**A0A0D3E624 – Glucose-6-phosphate isomerase in Brassica oleracea**

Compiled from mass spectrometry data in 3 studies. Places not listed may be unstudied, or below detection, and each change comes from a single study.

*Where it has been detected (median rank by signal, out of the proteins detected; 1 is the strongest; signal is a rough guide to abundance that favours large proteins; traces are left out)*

• fermented cabbage (microbial community with Brassica oleracea); #140 of 1000 (1 study)
• leaf; #770 of 5200 (1 study)

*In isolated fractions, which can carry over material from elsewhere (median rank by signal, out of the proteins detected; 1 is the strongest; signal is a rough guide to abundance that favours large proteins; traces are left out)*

• apoplast, extracellular vesicles; #96 of 890 (1 study)